== Rattus norvegicus Lig1, DNA ligase ==

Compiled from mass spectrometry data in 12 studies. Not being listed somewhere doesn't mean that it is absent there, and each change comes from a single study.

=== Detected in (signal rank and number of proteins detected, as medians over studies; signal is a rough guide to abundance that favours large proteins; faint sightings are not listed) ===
* astrocytes; no. 700 of 3700 (1 study)
* INS-1 832/13 cells; no. 750 of 3200 (1 study)
* RCS cells; no. 950 of 3400 (1 study)
* INS-1 cells; no. 1200 of 5000 (1 study)
* PC12 cells; no. 1500 of 3900 (1 study)
* R28 cells; no. 1800 of 4200 (1 study)
* spermatocytes; no. 2400 of 4300 (1 study)
* Sertoli cells; no. 2500 of 4400 (1 study)
* INS-1E cells; no. 4000 of 10000 (1 study)
* spermatids; no. 3000 of 4200 (1 study)

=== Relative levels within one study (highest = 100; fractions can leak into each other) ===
* fractions of INS-1E cells: cytoplasm 100, whole 44, membranes 13, nucleus 8

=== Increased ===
* lung tissue of rats | 24 h after oleic acid vs before treatment | 1.5-fold (n=3)
* neonatal rat ventricular myocytes in culture | Tbx18 transduction vs GFP transduction | 1.3-fold (n=5)
* rat alveolar macrophage NR8383 cells | iE-DAP with CDX vs iE-DAP alone | 2.3-fold (n=4)

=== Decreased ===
* membrane-enriched fraction of rat L6 myoblast cell line differentiated into myotubes | 1 day of differentiation vs undifferentiated myoblasts | 1.4-fold (n=3)
* membrane-enriched fraction of rat L6 myoblast cell line differentiated into myotubes | 3 days of differentiation vs undifferentiated myoblasts | 1.5-fold (n=3)
* membrane-enriched fraction of rat L6 myoblast cell line differentiated into myotubes | 7-day myotubes vs undifferentiated myoblasts | 1.3-fold (n=3)

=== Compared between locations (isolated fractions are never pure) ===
* Rattus norvegicus INS-1E cells | cytoplasm vs total lysate | 1.7-fold higher (n=3)
* Rattus norvegicus INS-1E cells | membrane fraction vs total lysate | 4-fold lower (n=3)
* Rattus norvegicus INS-1E cells | nucleus vs total lysate | 5.4-fold lower (n=3)